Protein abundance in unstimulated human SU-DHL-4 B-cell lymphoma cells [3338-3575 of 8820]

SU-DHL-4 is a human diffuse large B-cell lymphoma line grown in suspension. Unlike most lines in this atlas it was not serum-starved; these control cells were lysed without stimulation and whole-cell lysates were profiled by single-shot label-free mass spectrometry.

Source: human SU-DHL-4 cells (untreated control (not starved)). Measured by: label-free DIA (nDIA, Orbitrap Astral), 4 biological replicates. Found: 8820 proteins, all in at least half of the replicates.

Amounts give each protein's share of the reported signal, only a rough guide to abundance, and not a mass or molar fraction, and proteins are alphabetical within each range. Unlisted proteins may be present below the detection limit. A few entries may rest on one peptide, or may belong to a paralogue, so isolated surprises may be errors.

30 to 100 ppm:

| Gene | Name |
| --- | --- |
| AAMP | Angio-associated migratory cell protein |
| ABCC3 | ATP-binding cassette sub-family C member 3 |
| ABLIM1 | Actin-binding LIM protein 1 |
| ACSF2 | Medium-chain acyl-CoA ligase ACSF2, mitochondrial |
| ADAM10 | Disintegrin and metalloproteinase domain-containing protein 10 |
| AGO1 | Protein argonaute-1 |
| AHNAK | Neuroblast differentiation-associated protein AHNAK |
| AKAP17A | A-kinase anchor protein 17A |
| AKAP8 | A-kinase anchor protein 8 |
| ALDH16A1 | Aldehyde dehydrogenase family 16 member A1 |
| ALG3 | Dol-P-Man:Man(5)GlcNAc(2)-PP-Dol alpha-1,3-mannosyltransferase |
| ANO6 | Anoctamin-6 |
| AP1S2 | AP-1 complex subunit sigma-2 |
| APOOL | MICOS complex subunit MIC27 |
| ARHGAP30 | Rho GTPase-activating protein 30 |
| ARHGAP4 | Rho GTPase-activating protein 4 |
| ARHGEF40 | Rho guanine nucleotide exchange factor 40 |
| ARID1B | AT-rich interactive domain-containing protein 1B |
| ARL6IP1 | ADP-ribosylation factor-like protein 6-interacting protein 1 |
| ARMC10 | Armadillo repeat-containing protein 10 |
| ASCC3 | Activating signal cointegrator 1 complex subunit 3 |
| ASF1B | Histone chaperone ASF1B |
| ATAD2B | ATPase family AAA domain-containing protein 2B |
| ATP6V0A2 | V-type proton ATPase 116 kDa subunit a 2 |
| ATP6V1G2 | V-type proton ATPase subunit G 2 |
| ATP7A | Copper-transporting ATPase 1 |
| ATPAF2 | ATP synthase mitochondrial F1 complex assembly factor 2 |
| AURKB | Aurora kinase B |
| BABAM2 | BRISC and BRCA1-A complex member 2 |
| BAG5 | BAG family molecular chaperone regulator 5 |
| BOD1L1 | Biorientation of chromosomes in cell division protein 1-like 1 |
| BORCS5 | BLOC-1-related complex subunit 5 |
| C2CD5 | C2 domain-containing protein 5 |
| CC2D1A | Coiled-coil and C2 domain-containing protein 1A |
| CCDC12 | Coiled-coil domain-containing protein 12 |
| CCDC134 | Coiled-coil domain-containing protein 134 |
| CD46 | Membrane cofactor protein |
| CDC40 | Pre-mRNA-processing factor 17 |
| CDCA8 | Borealin |
| CHAC2 | Glutathione-specific gamma-glutamylcyclotransferase 2 |
| CHD8 | Chromodomain-helicase-DNA-binding protein 8 |
| CHI3L2 | Chitinase-3-like protein 2 |
| CHMP2B | Charged multivesicular body protein 2b |
| CLIC5 | Chloride intracellular channel protein 5 |
| CLPTM1 | Putative lipid scramblase CLPTM1 |
| CMC2 | COX assembly mitochondrial protein 2 homolog |
| COG4 | Conserved oligomeric Golgi complex subunit 4 |
| CTDSPL2 | CTD small phosphatase-like protein 2 |
| CTSH | Pro-cathepsin H |
| CUTC | Copper homeostasis protein cutC homolog |
| CYP51A1 | Lanosterol 14-alpha demethylase |
| DAP | Death-associated protein 1 |
| DCTN4 | Dynactin subunit 4 |
| DCUN1D4 | DCN1-like protein 4 |
| DDX49 | Probable ATP-dependent RNA helicase DDX49 |
| DENND10P1 | Putative DENN domain-containing protein 10 B |
| DESI1 | Desumoylating isopeptidase 1 |
| DHTKD1 | 2-oxoadipate dehydrogenase complex component E1 |
| DHX57 | Putative ATP-dependent RNA helicase DHX57 |
| DIS3L2 | DIS3-like exonuclease 2 |
| DMAP1 | DNA methyltransferase 1-associated protein 1 |
| DMXL1 | DmX-like protein 1 |
| DNAJB2 | DnaJ homolog subfamily B member 2 |
| DTNBP1 | Dysbindin |
| DUSP12 | Dual specificity protein phosphatase 12 |
| EHBP1L1 | EH domain-binding protein 1-like protein 1 |
| EIF4EBP1 | Eukaryotic translation initiation factor 4E-binding protein 1 |
| ELF1 | ETS-related transcription factor Elf-1 |
| ELMOD2 | ELMO domain-containing protein 2 |
| ERBIN | Erbin |
| ESF1 | ESF1 homolog |
| FADD | FAS-associated death domain protein |
| FN1 | Fibronectin |
| FSCN1 | Fascin |
| FYTTD1 | UAP56-interacting factor |
| GALK2 | N-acetylgalactosamine kinase |
| GBE1 | 1,4-alpha-glucan-branching enzyme |
| GINS4 | DNA replication complex GINS protein SLD5 |
| GLE1 | mRNA export factor GLE1 |
| GOLGA7 | Golgin subfamily A member 7 |
| GOSR1 | Golgi SNAP receptor complex member 1 |
| GPSM3 | G-protein-signaling modulator 3 |
| GUSB | Beta-glucuronidase |
| HCCS | Holocytochrome c-type synthase |
| HDAC6 | Protein deacetylase HDAC6 |
| HELLS | Lymphoid-specific helicase |
| HLA-B | HLA class I histocompatibility antigen, B alpha chain |
| HLA-E | HLA class I histocompatibility antigen, alpha chain E |
| HS2ST1 | Heparan sulfate 2-O-sulfotransferase 1 |
| HSD17B7 | 3-keto-steroid reductase/17-beta-hydroxysteroid dehydrogenase 7 |
| HSPA13 | Heat shock 70 kDa protein 13 |
| IBA57 | Iron-sulfur cluster assembly factor IBA57, mitochondrial |
| IGF2R | Cation-independent mannose-6-phosphate receptor |
| IKBKG | NF-kappa-B essential modulator |
| INPPL1 | Phosphatidylinositol 3,4,5-trisphosphate 5-phosphatase 2 |
| INTS12 | Integrator complex subunit 12 |
| ITGAE | Integrin alpha-E |
| ITSN2 | Intersectin-2 |
| KLHL6 | Kelch-like protein 6 |
| LMAN2L | VIP36-like protein |
| LRRC58 | Leucine-rich repeat-containing protein 58 |
| LZIC | Protein LZIC |
| MAP7D1 | MAP7 domain-containing protein 1 |
| MARK2 | Serine/threonine-protein kinase MARK2 |
| MARS2 | Methionine--tRNA ligase, mitochondrial |
| MED24 | Mediator of RNA polymerase II transcription subunit 24 |
| METTL5 | rRNA N(6)-adenosine-methyltransferase METTL5 |
| MFF | Mitochondrial fission factor |
| MICAL1 | [F-actin]-monooxygenase MICAL1 |
| MMTAG2 | Multiple myeloma tumor-associated protein 2 |
| MPHOSPH8 | M-phase phosphoprotein 8 |
| MRPL20 | Large ribosomal subunit protein bL20m |
| MRPS12 | Small ribosomal subunit protein uS12m |
| MSTO1 | Protein misato homolog 1 |
| MT-ND2 | NADH-ubiquinone oxidoreductase chain 2 |
| MT-ND3 | NADH-ubiquinone oxidoreductase chain 3 |
| MTA1 | Metastasis-associated protein MTA1 |
| MTMR14 | Phosphatidylinositol-3,5-bisphosphate 3-phosphatase MTMR14 |
| MTMR2 | Phosphatidylinositol-3,5-bisphosphate 3-phosphatase MTMR2 |
| MYO6 | Unconventional myosin-VI |
| MZT1 | Mitotic-spindle organizing protein 1 |
| NAA20 | N-alpha-acetyltransferase 20 |
| NAA40 | N-alpha-acetyltransferase 40 |
| NCBP3 | Nuclear cap-binding protein subunit 3 |
| NCF4 | Neutrophil cytosol factor 4 |
| NDUFA1 | NADH dehydrogenase [ubiquinone] 1 alpha subcomplex subunit 1 |
| NDUFB6 | NADH dehydrogenase [ubiquinone] 1 beta subcomplex subunit 6 |
| NDUFS6 | NADH dehydrogenase [ubiquinone] iron-sulfur protein 6, mitochondrial |
| NECAP2 | Adaptin ear-binding coat-associated protein 2 |
| NFYB | Nuclear transcription factor Y subunit beta |
| NIPBL | Nipped-B-like protein |
| NLE1 | Notchless protein homolog 1 |
| NOL10 | Nucleolar protein 10 |
| NOSIP | Nitric oxide synthase-interacting protein |
| NUDT16L1 | Tudor-interacting repair regulator protein |
| NUDT4B | Diphosphoinositol polyphosphate phosphohydrolase NUDT4B |
| ORC2 | Origin recognition complex subunit 2 |
| ORC3 | Origin recognition complex subunit 3 |
| PCBD2 | Pterin-4-alpha-carbinolamine dehydratase 2 |
| PCNX4 | Pecanex-like protein 4 |
| PDCL | Phosducin-like protein |
| PDIA5 | Protein disulfide-isomerase A5 |
| PDK3 | [Pyruvate dehydrogenase (acetyl-transferring)] kinase isozyme 3, mitochondrial |
| PEX1 | Peroxisomal ATPase PEX1 |
| PEX3 | Peroxisomal biogenesis factor 3 |
| PHF23 | PHD finger protein 23 |
| PIGT | GPI-anchor transamidase component PIGT |
| PIGU | GPI-anchor transamidase component PIGU |
| PIK3C2A | Phosphatidylinositol 4-phosphate 3-kinase C2 domain-containing subunit alpha |
| PIKFYVE | 1-phosphatidylinositol 3-phosphate 5-kinase |
| POFUT1 | GDP-fucose protein O-fucosyltransferase 1 |
| POGZ | Pogo transposable element with ZNF domain |
| POLR3A | DNA-directed RNA polymerase III subunit RPC1 |
| POP1 | Ribonucleases P/MRP protein subunit POP1 |
| PPP2R5A | Serine/threonine-protein phosphatase 2A 56 kDa regulatory subunit alpha isoform |
| PRAG1 | Inactive tyrosine-protein kinase PRAG1 |
| PRC1 | Protein regulator of cytokinesis 1 |
| PSME3IP1 | PSME3-interacting protein |
| PUM1 | Pumilio homolog 1 |
| PURB | Transcriptional regulator protein Pur-beta |
| RAB33B | Ras-related protein Rab-33B |
| RAB6D | Ras-related protein Rab-6D |
| RABEP1 | Rab GTPase-binding effector protein 1 |
| RALGPS2 | Ras-specific guanine nucleotide-releasing factor RalGPS2 |
| RASSF2 | Ras association domain-containing protein 2 |
| RASSF5 | Ras association domain-containing protein 5 |
| RBM5 | RNA-binding protein 5 |
| RBPJ | Recombining binding protein suppressor of hairless |
| RCC1L | RCC1-like G exchanging factor-like protein |
| RCN2 | Reticulocalbin-2 |
| RDH14 | Retinol dehydrogenase 14 |
| REXO4 | RNA exonuclease 4 |
| RFT1 | Man(5)GlcNAc(2)-PP-dolichol translocation protein RFT1 |
| RGS10 | Regulator of G-protein signaling 10 |
| RGS13 | Regulator of G-protein signaling 13 |
| RMND1 | Required for meiotic nuclear division protein 1 homolog |
| RRAGB | Ras-related GTP-binding protein B |
| RRAGC | Ras-related GTP-binding protein C |
| RRAS | Ras-related protein R-Ras |
| SBNO1 | Protein strawberry notch homolog 1 |
| SCOC | Short coiled-coil protein |
| SDF4 | 45 kDa calcium-binding protein |
| SEC16A | Protein transport protein Sec16A |
| SGTB | Small glutamine-rich tetratricopeptide repeat-containing protein beta |
| SLC4A1AP | Kanadaptin |
| SMURF1 | E3 ubiquitin-protein ligase SMURF1 |
| SMYD3 | Histone-lysine N-methyltransferase SMYD3 |
| SOAT1 | Sterol O-acyltransferase 1 |
| SORT1 | Sortilin |
| SPIN1 | Spindlin-1 |
| SPINT1 | Kunitz-type protease inhibitor 1 |
| SREK1 | Splicing regulatory glutamine/lysine-rich protein 1 |
| STAU2 | Double-stranded RNA-binding protein Staufen homolog 2 |
| STX16 | Syntaxin-16 |
| STX4 | Syntaxin-4 |
| STX5 | Syntaxin-5 |
| SUDS3 | Sin3 histone deacetylase corepressor complex component SDS3 |
| SURF6 | Surfeit locus protein 6 |
| SYNRG | Synergin gamma |
| TAP1 | Antigen peptide transporter 1 |
| TARS2 | Threonine--tRNA ligase, mitochondrial |
| TBC1D10B | TBC1 domain family member 10B |
| TBP | TATA-box-binding protein |
| TBPL1 | TATA box-binding protein-like 1 |
| TGS1 | Trimethylguanosine synthase |
| THOC5 | THO complex subunit 5 |
| TIMELESS | Protein timeless homolog |
| TJP2 | Tight junction protein 2 |
| TLE1 | Transducin-like enhancer protein 1 |
| TMEM11 | Transmembrane protein 11, mitochondrial |
| TMSB15B | Thymosin beta-15B |
| TNS3 | Tensin-3 |
| TOX4 | TOX high mobility group box family member 4 |
| TRAF2 | TNF receptor-associated factor 2 |
| TRAF3IP3 | TRAF3-interacting JNK-activating modulator |
| TXNDC9 | Thioredoxin domain-containing protein 9 |
| TXNRD2 | Thioredoxin reductase 2, mitochondrial |
| UAP1 | UDP-N-acetylhexosamine pyrophosphorylase |
| UBE2H | Ubiquitin-conjugating enzyme E2 H |
| UBE2Z | Ubiquitin-conjugating enzyme E2 Z |
| UBE4B | Ubiquitin conjugation factor E4 B |
| USE1 | Vesicle transport protein USE1 |
| USP3 | Ubiquitin carboxyl-terminal hydrolase 3 |
| UTP6 | U3 small nucleolar RNA-associated protein 6 homolog |
| VIPAS39 | Spermatogenesis-defective protein 39 homolog |
| VIRMA | Protein virilizer homolog |
| VPS11 | Vacuolar protein sorting-associated protein 11 homolog |
| VPS45 | Vacuolar protein sorting-associated protein 45 |
| VPS51 | Vacuolar protein sorting-associated protein 51 homolog |
| VPS52 | Vacuolar protein sorting-associated protein 52 homolog |
| WASHC2A | WASH complex subunit 2A |
| WDR70 | WD repeat-containing protein 70 |
| WIPI2 | WD repeat domain phosphoinositide-interacting protein 2 |
| XPO6 | Exportin-6 |
| YY1 | Transcriptional repressor protein YY1 |
| ZC3H13 | Zinc finger CCCH domain-containing protein 13 |
| ZHX2 | Zinc fingers and homeoboxes protein 2 |
| ZNF346 | Zinc finger protein 346 |